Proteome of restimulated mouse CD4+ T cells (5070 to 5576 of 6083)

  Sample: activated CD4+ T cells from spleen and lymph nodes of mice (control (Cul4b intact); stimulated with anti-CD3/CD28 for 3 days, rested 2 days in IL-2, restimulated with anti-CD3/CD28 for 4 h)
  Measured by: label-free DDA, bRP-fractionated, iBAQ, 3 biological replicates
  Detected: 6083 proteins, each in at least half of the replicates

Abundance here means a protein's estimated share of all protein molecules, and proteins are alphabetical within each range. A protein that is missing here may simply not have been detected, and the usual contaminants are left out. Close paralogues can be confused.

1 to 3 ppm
  Abcb7 – Iron-sulfur clusters transporter ABCB7, mitochondrial
  Abcd3 – ATP-binding cassette sub-family D member 3
  Abhd17b – Alpha/beta hydrolase domain-containing protein 17B
  Abhd6 – Monoacylglycerol lipase ABHD6
  Abtb2 – Ankyrin repeat and BTB/POZ domain-containing protein 2
  Acad10 – Acyl-CoA dehydrogenase family member 10
  Acox1 – Peroxisomal acyl-coenzyme A oxidase 1
  Acsl1 – Long-chain-fatty-acid--CoA ligase 1
  Adat1 – tRNA-specific adenosine deaminase 1
  Afdn – Afadin
  Afg3l1 – Mitochondrial inner membrane m-AAA protease component AFG3L1
  Afmid – Kynurenine formamidase
  Agap3 – Arf-GAP with GTPase, ANK repeat and PH domain-containing protein 3
  Agpat4 – 1-acyl-sn-glycerol-3-phosphate acyltransferase delta
  Akap10 – A-kinase anchor protein 10, mitochondrial
  Akap9 – A-kinase anchor protein 9
  Akr1b7 – Aldo-keto reductase family 1 member B7
  Akt1s1 – Proline-rich AKT1 substrate 1
  Aldh6a1 – Methylmalonate-semialdehyde/malonate-semialdehyde dehydrogenase [acylating], mitochondrial
  Alkbh7 – Alpha-ketoglutarate-dependent dioxygenase alkB homolog 7, mitochondrial
  Alkbh8 – tRNA (carboxymethyluridine(34)-5-O)-methyltransferase ALKBH8
  Amfr – E3 ubiquitin-protein ligase AMFR
  Anapc10 – Anaphase-promoting complex subunit 10
  Ankrd11 – Ankyrin repeat domain-containing protein 11
  Ankrd27 – Ankyrin repeat domain-containing protein 27
  Ankrd49 – Ankyrin repeat domain-containing protein 49
  Ano10 – Anoctamin-10
  Antkmt – Adenine nucleotide translocase lysine N-methyltransferase
  Arf2 – ADP-ribosylation factor 2
  Arfgap3 – ADP-ribosylation factor GTPase-activating protein 3
  Arhgap11a – Rho GTPase-activating protein 11A
  Arhgap12 – Rho GTPase-activating protein 12
  Arid3a – AT-rich interactive domain-containing protein 3A
  As3mt – Arsenite methyltransferase
  Atg101 – Autophagy-related protein 101
  Atg2b – Autophagy-related protein 2 homolog B
  Atm – Serine-protein kinase ATM
  Atp6ap1 – V-type proton ATPase subunit S1
  Atxn1 – Ataxin-1
  Avl9 – Late secretory pathway protein AVL9 homolog
  Azi2 – 5-azacytidine-induced protein 2
  Baiap2 – BAR/IMD domain-containing adapter protein 2
  Bcas3 – BCAS3 microtubule associated cell migration factor
  Bcl3 – B-cell lymphoma 3 protein homolog
  Bclaf3 – BCLAF1 and THRAP3 family member 3
  Bcs1l – Mitochondrial chaperone BCS1
  Brf1 – Transcription factor IIIB 90 kDa subunit
  Brip1 – Fanconi anemia group J protein homolog
  Btbd1 – BTB/POZ domain-containing protein 1
  Btd – Biotinidase
  C2cd2l – Phospholipid transfer protein C2CD2L
  Cab39l – Calcium-binding protein 39-like
  Cacul1 – CDK2-associated and cullin domain-containing protein 1
  Camkk2 – Calcium/calmodulin-dependent protein kinase kinase 2
  Cars2 – Probable cysteine--tRNA ligase, mitochondrial
  Casp4 – Caspase-4
  Cbx8 – Chromobox protein homolog 8
  Ccdc117 – Coiled-coil domain-containing protein 117
  Ccdc154 – Coiled-coil domain-containing protein 154
  Ccdc61 – Centrosomal protein CCDC61
  Ccdc88c – Protein Daple
  Ccdc90b – Coiled-coil domain-containing protein 90B, mitochondrial
  Ccnb2 – G2/mitotic-specific cyclin-B2
  Ccnd3 – G1/S-specific cyclin-D3
  Ccndbp1 – Cyclin-D1-binding protein 1
  Ccny – Cyclin-Y
  Cd86 – T-lymphocyte activation antigen CD86
  Cdc37l1 – Hsp90 co-chaperone Cdc37-like 1
  Cenpa – Histone H3-like centromeric protein A
  Cenpe – Centromere-associated protein E
  Cenpn – Centromere protein N
  Cenpo – Centromere protein O
  Cenpq – Centromere protein Q
  Cep170 – Centrosomal protein of 170 kDa
  Cep250 – Centrosome-associated protein CEP250
  Cep63 – Centrosomal protein of 63 kDa
  Cgas – Cyclic GMP-AMP synthase
  Chd5 – Chromodomain-helicase-DNA-binding protein 5
  Chfr – E3 ubiquitin-protein ligase CHFR
  Cic – Protein capicua homolog
  Cinp – Cyclin-dependent kinase 2-interacting protein
  Cir1 – Corepressor interacting with RBPJ 1
  Ckap2 – Cytoskeleton-associated protein 2
  Clcn5 – H(+)/Cl(-) exchange transporter 5
  Clic5/Clic6 – Chloride intracellular channel protein 5
  Clk1 – Dual specificity protein kinase CLK1
  Cntrob – Centrobin
  Cobll1 – Cordon-bleu protein-like 1
  Coq4 – Ubiquinone biosynthesis protein COQ4 homolog, mitochondrial
  Coq8b – Atypical kinase COQ8B, mitochondrial
  Cpm – Carboxypeptidase M
  Crbn – Protein cereblon
  Crtc1 – CREB-regulated transcription coactivator 1
  Csprs – Component of Sp100-rs
  Csrp2 – Cysteine and glycine-rich protein 2
  Ctcfl – Transcriptional repressor CTCFL
  Cth – Cystathionine gamma-lyase
  Cux1 – Protein CASP
  Cyb5r1 – NADH-cytochrome b5 reductase 1
  Cyb5r4 – Cytochrome b5 reductase 4
  Cyfip1 – Cytoplasmic FMR1-interacting protein 1
  Cyth2 – Cytohesin-2
  Dalrd3 – DALR anticodon-binding domain-containing protein 3
  Dapk3 – Death-associated protein kinase 3
  Ddah2 – Putative hydrolase DDAH2
  Dennd11 – DENN domain-containing protein 11
  Dennd1b – DENN domain-containing protein 1B
  Desi2 – Deubiquitinase DESI2
  Dhx34 – Probable ATP-dependent RNA helicase DHX34
  Diaph2 – Protein diaphanous homolog 2
  Dis3l – DIS3-like exonuclease 1
  Dnajb12 – DnaJ homolog subfamily B member 12
  Dtnbp1 – Dysbindin
  Dus1l – tRNA-dihydrouridine(16/17) synthase [NAD(P)(+)]-like
  Dxo – Decapping and exoribonuclease protein
  Dydc1 – DPY30 domain-containing protein 1
  Dym – Dymeclin
  E2f2 – Transcription factor E2F2
  Ears2 – Nondiscriminating glutamyl-tRNA synthetase EARS2, mitochondrial
  Ehbp1l1 – EH domain-binding protein 1-like protein 1
  Elp6 – Elongator complex protein 6
  Engase – Cytosolic endo-beta-N-acetylglucosaminidase
  Erlec1 – Endoplasmic reticulum lectin 1
  Exoc6b – Exocyst complex component 6B
  F13a1 – Coagulation factor XIII A chain
  Fahd1 – Oxaloacetate tautomerase FAHD1, mitochondrial
  Fam118a – Protein FAM118A
  Fam76a – Protein FAM76A
  Fancd2 – Fanconi anemia group D2 protein homolog
  Fbrs – Probable fibrosin-1
  Fbxo30 – F-box only protein 30
  Fn1 – Fibronectin
  Foxred1 – FAD-dependent oxidoreductase domain-containing protein 1
  Fpgt – Fucose-1-phosphate guanylyltransferase
  Fscn1 – Fascin
  Fuca2 – Plasma alpha-L-fucosidase
  G6pc3 – Glucose-6-phosphatase 3
  Galnt12 – Polypeptide N-acetylgalactosaminyltransferase 12
  Gatad1 – GATA zinc finger domain-containing protein 1
  Gba2 – Non-lysosomal glucosylceramidase
  Gcc1 – GRIP and coiled-coil domain-containing protein 1
  Gch1 – GTP cyclohydrolase 1
  Gen1 – Flap endonuclease GEN homolog 1
  Gfod1 – Glucose-fructose oxidoreductase domain-containing protein 1
  Gga3 – ADP-ribosylation factor-binding protein GGA3
  Gigyf1 – GRB10-interacting GYF protein 1
  Golm1 – Golgi membrane protein 1
  Gpbp1 – Vasculin
  Gpn3 – GPN-loop GTPase 3
  Gpx7 – Glutathione peroxidase 7
  Grid2 – Glutamate receptor ionotropic, delta-2
  Gse1 – Genetic suppressor element 1
  Gstcd – Glutathione S-transferase C-terminal domain-containing protein
  Guf1 – Translation factor Guf1, mitochondrial
  Haspin – Serine/threonine-protein kinase haspin
  Hdac10 – Polyamine deacetylase HDAC10
  Hip1 – Huntingtin-interacting protein 1
  Hlcs – Biotin--protein ligase
  Hm13 – Signal peptide peptidase
  Hmg20b – SWI/SNF-related matrix-associated actin-dependent regulator of chromatin subfamily E member 1-related
  Hook1 – Protein Hook homolog 1
  Hook2 – Protein Hook homolog 2
  Hps5 – BLOC-2 complex member HPS5
  Hps6 – BLOC-2 complex member HPS6
  Hsh2d – Hematopoietic SH2 domain-containing protein
  Hspa13 – Heat shock 70 kDa protein 13
  Hspa1l – Heat shock 70 kDa protein 1-like
  Ibtk – Inhibitor of Bruton tyrosine kinase
  Idua – Alpha-L-iduronidase
  Ifit2 – Interferon-induced protein with tetratricopeptide repeats 2
  Ifitm3 – Interferon-induced transmembrane protein 3
  Ifrd1 – Interferon-related developmental regulator 1
  Ift22 – Intraflagellar transport protein 22 homolog
  Ilrun – Protein ILRUN
  Ing2 – Inhibitor of growth protein 2
  Ino80 – Chromatin-remodeling ATPase INO80
  Ino80b – INO80 complex subunit B
  Inpp5f – Phosphatidylinositide phosphatase SAC2
  Ip6k1 – Inositol hexakisphosphate kinase 1
  Irak1 – Interleukin-1 receptor-associated kinase 1
  Irf5 – Interferon regulatory factor 5
  Isoc2b – Isochorismatase domain-containing protein 2B
  Itfg1 – T-cell immunomodulatory protein
  Itm2b – Integral membrane protein 2B
  Itpr3 – Inositol 1,4,5-trisphosphate-gated calcium channel ITPR3
  Jak2 – Tyrosine-protein kinase JAK2
  Jmjd1c – Probable JmjC domain-containing histone demethylation protein 2C
  Kansl1 – KAT8 regulatory NSL complex subunit 1
  Kat2b – Histone acetyltransferase KAT2B
  Kat6a – Histone acetyltransferase KAT6A
  Kdm1b – Lysine-specific histone demethylase 1B
  Kdm5a – Lysine-specific demethylase 5A
  Kif14 – Kinesin-like protein KIF14
  Kif16b – Kinesin-like protein KIF16B
  Kifap3 – Kinesin-associated protein 3
  Klc2 – Kinesin light chain 2
  Klhdc2 – Kelch domain-containing protein 2
  Klhl25 – Kelch-like protein 25
  Kxd1 – KxDL motif-containing protein 1
  L2hgdh – L-2-hydroxyglutarate dehydrogenase, mitochondrial
  Lag3 – Lymphocyte activation gene 3 protein
  Lclat1 – Lysocardiolipin acyltransferase 1
  Ldlr – Low-density lipoprotein receptor
  Lemd2 – LEM domain-containing protein 2
  Lias – Lipoyl synthase, mitochondrial
  Llgl1 – Lethal(2) giant larvae protein homolog 1
  Lnx2 – Ligand of Numb protein X 2
  Lpcat1 – Lysophosphatidylcholine acyltransferase 1
  Lpcat3 – Lysophospholipid acyltransferase 5
  Lrrc42 – Leucine-rich repeat-containing protein 42
  Lrrc8d – Volume-regulated anion channel subunit LRRC8D
  Malsu1 – Mitochondrial assembly of ribosomal large subunit protein 1
  Manba – Beta-mannosidase
  Map7 – Ensconsin
  Mapda – N6-Methyl-AMP deaminase
  Mapk7 – Mitogen-activated protein kinase 7
  Mapk8 – Mitogen-activated protein kinase 8
  Mapkap1 – Target of rapamycin complex 2 subunit MAPKAP1
  Marf1 – Meiosis regulator and mRNA stability factor 1
  Mark3 – MAP/microtubule affinity-regulating kinase 3
  Mbip – MAP3K12-binding inhibitory protein 1
  Mcrip2 – MAPK regulated corepressor interacting protein 2
  Mcub – Calcium uniporter regulatory subunit MCUb, mitochondrial
  Meak7 – MTOR-associated protein MEAK7
  Med23 – Mediator of RNA polymerase II transcription subunit 23
  Med7 – Mediator of RNA polymerase II transcription subunit 7
  Mettl15 – 12S rRNA N(4)-cytidine methyltransferase METTL15
  Mettl6 – tRNA N(3)-cytidine methyltransferase METTL6
  Mib1 – E3 ubiquitin-protein ligase MIB1
  Mical3 – [F-actin]-monooxygenase MICAL3
  Micu1 – Calcium uptake protein 1, mitochondrial
  Micu2 – Calcium uptake protein 2, mitochondrial
  Mindy3 – Ubiquitin carboxyl-terminal hydrolase MINDY-3
  Mknk1 – MAP kinase-interacting serine/threonine-protein kinase 1
  Mllt10 – Protein AF-10
  Mlx – Max-like protein X
  Mlycd – Malonyl-CoA decarboxylase, mitochondrial
  Mon1b – Vacuolar fusion protein MON1 homolog B
  Mospd2 – Motile sperm domain-containing protein 2
  Mrm3 – rRNA methyltransferase 3, mitochondrial
  Mrtfa – Myocardin-related transcription factor A
  Mtch1 – Mitochondrial carrier homolog 1
  Mthfsd – Methenyltetrahydrofolate synthase domain-containing protein
  Mtif3 – Translation initiation factor IF-3, mitochondrial
  Mtr – Methionine synthase
  Mtrf1l – Peptide chain release factor 1-like, mitochondrial
  N4bp2l2 – NEDD4-binding protein 2-like 2
  Naa11 – N-alpha-acetyltransferase 11
  Nadk – NAD kinase
  Nadsyn1 – Glutamine-dependent NAD(+) synthetase
  Nagpa – N-acetylglucosamine-1-phosphodiester alpha-N-acetylglucosaminidase
  Narf – Nuclear prelamin A recognition factor
  Nck2 – Cytoplasmic protein NCK2
  Ncoa6 – Nuclear receptor coactivator 6
  Ndufaf6 – NADH dehydrogenase (ubiquinone) complex I, assembly factor 6
  Nebl – LIM zinc-binding domain-containing Nebulette
  Nedd4 – E3 ubiquitin-protein ligase NEDD4
  Nefh – Neurofilament heavy polypeptide
  Neil1 – Endonuclease 8-like 1
  Nemp1 – Nuclear envelope integral membrane protein 1
  Nfatc3 – Nuclear factor of activated T-cells, cytoplasmic 3
  Nfic – Nuclear factor 1 C-type
  Nhej1 – Non-homologous end-joining factor 1
  Nlrp12 – NACHT, LRR and PYD domains-containing protein 12
  Noa1 – Nitric oxide-associated protein 1
  Notch2 – Neurogenic locus notch homolog protein 2
  Npat – Protein NPAT
  Npc1 – NPC intracellular cholesterol transporter 1
  Nrbf2 – Nuclear receptor-binding factor 2
  Nsd1 – Histone-lysine N-methyltransferase, H3 lysine-36 specific
  Nsmaf – Protein FAN
  Nup42 – Nucleoporin NUP42
  Odc1 – Ornithine decarboxylase
  Odf2 – Outer dense fiber protein 2
  Otud7b – OTU domain-containing protein 7B
  Otulinl – Inactive ubiquitin thioesterase OTULINL
  Oxa1l – Mitochondrial inner membrane protein OXA1L
  P4ha2 – Prolyl 4-hydroxylase subunit alpha-2
  Pabir1 – P2R1A-PPP2R2A-interacting phosphatase regulator 1
  Pagr1a – PAXIP1-associated glutamate-rich protein 1A
  Pank3 – Pantothenate kinase 3
  Panx1 – Pannexin-1
  Papolg – Poly(A) polymerase gamma
  Parp12 – Protein mono-ADP-ribosyltransferase PARP12
  Pcgf6 – Polycomb group RING finger protein 6
  Pcmtd2 – Protein-L-isoaspartate O-methyltransferase domain-containing protein 2
  Pdcd1 – Programmed cell death protein 1
  Pdcd2l – Programmed cell death protein 2-like
  Pdcd7 – Programmed cell death protein 7
  Pde3b – cGMP-inhibited 3',5'-cyclic phosphodiesterase 3B
  Pdp1 – [Pyruvate dehydrogenase [acetyl-transferring]]-phosphatase 1, mitochondrial
  Pex1 – Peroxisomal ATPase PEX1
  Pfkfb2 – 6-phosphofructo-2-kinase/fructose-2,6-bisphosphatase 2
  Pgk2 – Phosphoglycerate kinase 2
  Pgm2l1 – Glucose 1,6-bisphosphate synthase
  Phactr4 – Phosphatase and actin regulator 4
  Phaf1 – Phagosome assembly factor 1
  Phyh – Phytanoyl-CoA dioxygenase, peroxisomal
  Pigu – GPI-anchor transamidase component PIGU
  Pik3r2 – Phosphatidylinositol 3-kinase regulatory subunit beta
  Pinx1 – PIN2/TERF1-interacting telomerase inhibitor 1
  Pip4p1 – Type 1 phosphatidylinositol 4,5-bisphosphate 4-phosphatase
  Plch1 – 1-phosphatidylinositol 4,5-bisphosphate phosphodiesterase eta-1
  Plod3 – Multifunctional procollagen lysine hydroxylase and glycosyltransferase LH3
  Polk – DNA polymerase kappa
  Polr3b – DNA-directed RNA polymerase III subunit RPC2
  Polr3d – DNA-directed RNA polymerase III subunit RPC4
  Polr3e – DNA-directed RNA polymerase III subunit RPC5
  Ppm1d – Protein phosphatase 1D
  Ppp1r13l – RelA-associated inhibitor
  Prdm10 – PR domain zinc finger protein 10
  Prkar1b – cAMP-dependent protein kinase type I-beta regulatory subunit
  Prkdc – DNA-dependent protein kinase catalytic subunit
  Prmt6 – Protein arginine N-methyltransferase 6
  Proser1 – Proline and serine-rich protein 1
  Prr11 – Proline-rich protein 11
  Prrc2b – Protein PRRC2B
  Ptpra – Receptor-type tyrosine-protein phosphatase alpha
  Pttg1ip – Pituitary tumor-transforming gene 1 protein-interacting protein
  Pusl1 – tRNA pseudouridine synthase-like 1
  Q9CYI0 – Protein Njmu-R1
  R3hcc1l – Coiled-coil domain-containing protein R3HCC1L
  Rab24 – Ras-related protein Rab-24
  Rab3d – Ras-related protein Rab-3D
  Rabac1 – Prenylated Rab acceptor protein 1
  Rad17 – Cell cycle checkpoint protein RAD17
  Rad54l2 – Helicase ARIP4
  Rai1 – Retinoic acid-induced protein 1
  Ralgps2 – Ras-specific guanine nucleotide-releasing factor RalGPS2
  Rapgef2 – Rap guanine nucleotide exchange factor 2
  Rasgrp1 – RAS guanyl-releasing protein 1
  Rbak – RB-associated KRAB zinc finger protein
  Rc3h1 – Roquin-1
  Rcbtb1 – RCC1 and BTB domain-containing protein 1
  Rdh14 – Retinol dehydrogenase 14
  Rere – Arginine-glutamic acid dipeptide repeats protein
  Rictor – Rapamycin-insensitive companion of mTOR
  Rinl – Ras and Rab interactor-like protein
  Rint1 – RAD50-interacting protein 1
  Ripor1 – Rho family-interacting cell polarization regulator 1
  Rnf115 – E3 ubiquitin-protein ligase RNF115
  Rnf123 – E3 ubiquitin-protein ligase RNF123
  Rnf166 – E3 ubiquitin-protein ligase RNF166
  Rnf169 – E3 ubiquitin-protein ligase RNF169
  Rpap1 – RNA polymerase II-associated protein 1
  Rpap2 – Putative RNA polymerase II subunit B1 CTD phosphatase Rpap2
  Rptor – Regulatory-associated protein of mTOR
  Rras – Ras-related protein R-Ras
  Rrn3 – RNA polymerase I-specific transcription initiation factor RRN3
  Rtn4ip1 – NAD(P)H oxidoreductase RTN4IP1, mitochondrial
  Rufy3 – Protein RUFY3
  Rusc1 – AP-4 complex accessory subunit RUSC1
  S100pbp – S100P-binding protein
  Sass6 – Spindle assembly abnormal protein 6 homolog
  Sbno2 – Protein strawberry notch homolog 2
  Scyl3 – Protein-associating with the carboxyl-terminal domain of ezrin
  Sdhd – Succinate dehydrogenase [ubiquinone] cytochrome b small subunit, mitochondrial
  Selenok – Selenoprotein K
  Setd2 – Histone-lysine N-methyltransferase SETD2
  Setdb2 – Histone-lysine N-methyltransferase SETDB2
  Sgk3 – Serine/threonine-protein kinase Sgk3
  Sgo1 – Shugoshin 1
  Sgpp1 – Sphingosine-1-phosphate phosphatase 1
  Sh2d3c – SH2 domain-containing protein 3C
  Sh3bp2 – SH3 domain-binding protein 2
  Shkbp1 – SH3KBP1-binding protein 1
  Shq1 – Protein SHQ1 homolog
  Sin3b – Paired amphipathic helix protein Sin3b
  Ska3 – SKA complex subunit 3
  Slain1 – SLAIN motif-containing protein 1
  Slc38a2 – Sodium-coupled neutral amino acid symporter 2
  Slc9a8 – Sodium/hydrogen exchanger 8
  Slmap – Sarcolemmal membrane-associated protein
  Smg1 – Serine/threonine-protein kinase SMG1
  Sntb1 – Beta-1-syntrophin
  Sntb2 – Beta-2-syntrophin
  Socs2 – Suppressor of cytokine signaling 2
  Spag5 – Sperm-associated antigen 5
  Spin4 – Spindlin-4
  Spry1 – Protein sprouty homolog 1
  Ssbp3 – Single-stranded DNA-binding protein 3
  Stard3 – StAR-related lipid transfer protein 3
  Stard7 – StAR-related lipid transfer protein 7, mitochondrial
  Stk11ip – Serine/threonine-protein kinase 11-interacting protein
  Strada – STE20-related kinase adapter protein alpha
  Syne2 – Nesprin-2
  Synrg – Synergin gamma
  Tab2 – TGF-beta-activated kinase 1 and MAP3K7-binding protein 2
  Tacc1 – Transforming acidic coiled-coil-containing protein 1
  Taf9b – Transcription initiation factor TFIID subunit 9B
  Tapbpl – Tapasin-related protein
  Tapt1 – Transmembrane anterior posterior transformation protein 1
  Tarbp2 – RISC-loading complex subunit TARBP2
  Tasor – Protein TASOR
  Tbck – TBC domain-containing protein kinase-like protein
  Tbpl1 – TATA box-binding protein-like 1
  Tcf20 – Transcription factor 20
  Tefm – Transcription elongation factor, mitochondrial
  Telo2 – Telomere length regulation protein TEL2 homolog
  Timm22 – Mitochondrial import inner membrane translocase subunit Tim22
  Tjp2 – Tight junction protein 2
  Tmem120a – Transmembrane protein 120A
  Tmem165 – Putative divalent cation/proton antiporter TMEM165
  Tmem192 – Transmembrane protein 192
  Tmem87a – Transmembrane protein 87A
  Tnfrsf26 – Tumor necrosis factor receptor superfamily member 26
  Tnfsf8 – Tumor necrosis factor ligand superfamily member 8
  Tnip2 – TNFAIP3-interacting protein 2
  Tnrc6b – Trinucleotide repeat-containing gene 6B protein
  Tom1l2 – TOM1-like protein 2
  Tor3a – Torsin-3A
  Traf5 – TNF receptor-associated factor 5
  Trappc10 – Trafficking protein particle complex subunit 10
  Trdmt1 – tRNA (cytosine(38)-C(5))-methyltransferase
  Trim12a – Tripartite motif-containing protein 12A
  Trim27 – Zinc finger protein RFP
  Triobp – TRIO and F-actin-binding protein
  Trub1 – Pseudouridylate synthase TRUB1
  Tspan31 – Tetraspanin-31
  Tsr3 – 18S rRNA aminocarboxypropyltransferase
  Ttk – Dual specificity protein kinase TTK
  Tubb1 – Tubulin beta-1 chain
  Tulp3 – Tubby-related protein 3
  Tvp23b – Golgi apparatus membrane protein TVP23 homolog B
  Ubap1 – Ubiquitin-associated protein 1
  Ube2j1 – Ubiquitin-conjugating enzyme E2 J1
  Ubn1 – Ubinuclein-1
  Ubr1 – E3 ubiquitin-protein ligase UBR1
  Ulk3 – Serine/threonine-protein kinase ULK3
  Usp1 – Ubiquitin carboxyl-terminal hydrolase 1
  Usp18 – Ubl carboxyl-terminal hydrolase 18
  Usp36 – Ubiquitin carboxyl-terminal hydrolase 36
  Usp37 – Ubiquitin carboxyl-terminal hydrolase 37
  Vamp7 – Vesicle-associated membrane protein 7
  Vars2 – Valine--tRNA ligase, mitochondrial
  Vav3 – Guanine nucleotide exchange factor VAV3
  Vgll4 – Transcription cofactor vestigial-like protein 4
  Vps13a – Intermembrane lipid transfer protein VPS13A
  Vps13c – Intermembrane lipid transfer protein VPS13C
  Vps37c – Vacuolar protein sorting-associated protein 37C
  Vps41 – Vacuolar protein sorting-associated protein 41 homolog
  Vwa8 – von Willebrand factor A domain-containing protein 8
  Wdr11 – WD repeat-containing protein 11
  Wdr24 – GATOR2 complex protein WDR24
  Wdr59 – GATOR2 complex protein WDR59
  Xpa – DNA repair protein complementing XP-A cells homolog
  Xpnpep3 – Xaa-Pro aminopeptidase 3
  Yipf3 – Protein YIPF3
  Zbtb1 – Zinc finger and BTB domain-containing protein 1
  Zbtb17 – Zinc finger and BTB domain-containing protein 17
  Zc3h10 – Zinc finger CCCH domain-containing protein 10
  Zcchc2 – Zinc finger CCHC domain-containing protein 2
  Zdhhc13 – Palmitoyltransferase ZDHHC13
  Zeb1 – Zinc finger E-box-binding homeobox 1
  Zer1 – Protein zer-1 homolog
  Zfand5 – AN1-type zinc finger protein 5
  Zkscan3 – Zinc finger protein with KRAB and SCAN domains 3
  Zmym3 – Zinc finger MYM-type protein 3
  Zmym4 – Zinc finger MYM-type protein 4
  Znf219 – Zinc finger protein 219
  Znf260 – Zinc finger protein 260
  Znf280c – Zinc finger protein 280C
  Znf451 – E3 SUMO-protein ligase ZNF451
  Znf583 – Zinc finger protein 583
  Znf629 – Zinc finger protein 629
  Zyg11b – Protein zyg-11 homolog B

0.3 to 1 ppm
  B3glct – Beta-1,3-glucosyltransferase
  Cdt1 – DNA replication factor Cdt1
  Cep85 – Centrosomal protein of 85 kDa
  Cutc – Copper homeostasis protein cutC homolog
  Dapp1 – Dual adapter for phosphotyrosine and 3-phosphotyrosine and 3-phosphoinositide
  Dcaf11 – DDB1- and CUL4-associated factor 11
  Ddx11 – ATP-dependent DNA helicase DDX11
  Dnajb4 – DnaJ homolog subfamily B member 4
  Fam20b – Glycosaminoglycan xylosylkinase
  Gde1 – Glycerophosphodiester phosphodiesterase 1
  Gipc2 – PDZ domain-containing protein GIPC2
  Gramd1a – Protein Aster-A
  Hspa1a/Hspa1b – Heat shock 70 kDa protein 1A
  Irak2 – Interleukin-1 receptor-associated kinase-like 2
  Kmt2a – Histone-lysine N-methyltransferase 2A
  Map3k3 – Mitogen-activated protein kinase kinase kinase 3
  Mars2 – Methionine--tRNA ligase, mitochondrial
  Mettl17 – Ribosome assembly protein METTL17, mitochondrial
  Mettl5 – rRNA N(6)-adenosine-methyltransferase METTL5
  Net1 – Neuroepithelial cell-transforming gene 1 protein
  Oxr1 – Oxidation resistance protein 1
  Pan2 – PAN2-PAN3 deadenylation complex catalytic subunit Pan2
  Pcyox1l – Prenylcysteine oxidase 1-like
  Pex5 – Peroxisomal targeting signal 1 receptor
  Phf11a – PHD finger protein 11A
  Phf12 – PHD finger protein 12
  Plcb3 – 1-phosphatidylinositol 4,5-bisphosphate phosphodiesterase beta-3
  Prkar2b – cAMP-dependent protein kinase type II-beta regulatory subunit
  Psen2/Psen1 – Presenilin-2
  Psmb5 – Proteasome subunit beta type-5
  Rad51c – DNA repair protein RAD51 homolog 3
  Rbsn – Rabenosyn-5
  Septin10 – Septin-10
  Slc9a1 – Sodium/hydrogen exchanger 1
  Smim12 – Small integral membrane protein 12
  Timm21 – Mitochondrial import inner membrane translocase subunit Tim21
  Twsg1 – Twisted gastrulation protein homolog 1
  Tyw3 – tRNA wybutosine-synthesizing protein 3 homolog
  Vps50 – Syndetin
  Zc3hav1l – Zinc finger CCCH-type antiviral protein 1-like
  Zhx1 – Zinc fingers and homeoboxes protein 1